## Pop5 (Ribonuclease P/MRP protein subunit POP5) in Mus musculus

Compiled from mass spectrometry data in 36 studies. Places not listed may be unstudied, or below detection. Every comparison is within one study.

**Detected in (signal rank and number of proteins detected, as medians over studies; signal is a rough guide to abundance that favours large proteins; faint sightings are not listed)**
- spinal cord stem cell cultures	no. 1800 of 7700 (1 study)
- BV-2 cells	no. 2700 of 7100 (2 studies, 2000 to 3500)
- naive CD4+ T cells	no. 2000 of 3800 (1 study)
- MH22a cells	no. 3000 of 6300 (1 study)
- neocortex	no. 2900 of 5100 (1 study)
- embryonic stem cells	no. 3100 of 5700 (5 studies, 1500 to 4600)
- microglia	no. 3800 of 7000 (1 study)
- mini-oocytes	no. 3500 of 6000 (1 study)
- activated CD4+ T cells	no. 3200 of 4800 (1 study)
- cytotoxic T cells	no. 3700 of 6000 (1 study)
- CD4+ T cells	no. 4300 of 7400 (3 studies, 3500 to 4900)
- CD8+ T cells	no. 4400 of 7100 (3 studies, 4300 to 5200)
- IMG microglial cells	no. 4800 of 8100 (1 study)
- ML-1 cells	no. 4800 of 7100 (1 study)
- Hepa 1-6 cells	no. 5100 of 7800 (1 study)
- spleen	no. 5300 of 8300 (1 study)
- T cells	no. 5000 of 7400 (1 study)
- thymus	no. 5500 of 8000 (1 study)
- primary neurons	no. 5900 of 9200 (1 study)
- testis	no. 6100 of 9600 (2 studies, 5800 to 6500)
- embryonic fibroblasts	no. 6100 of 8800 (3 studies, 5600 to 6200)

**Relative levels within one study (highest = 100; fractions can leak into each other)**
- BV-2 cells 100, microglia 22, cultured microglia 7

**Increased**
- Ant2 knockout vs wild type [CD8 T cells from spleen of mice]: quantified only in Ant2 knockout (n=5)
- Ndufs4 knockout vs non-targeting control [allograft tumors of mouse melanoma cells grown in C57BL/6 mice]: 1.7× (n=4)

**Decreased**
- leukemia with homozygous mutant IL7R vs control pro/pre-B cells [sorted CD45-intermediate B220-intermediate IgM-negative pro- and pre-B cell precursors from bone marrow of mice]: quantified only in control pro/pre-B (n=3)

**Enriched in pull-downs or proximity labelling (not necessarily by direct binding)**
- Klf2 pull-down vs control pull-down [nuclear extracts of mouse embryonic stem cells incubated with beads]: quantified only in Klf2 pull-down (n=2, technical repeats)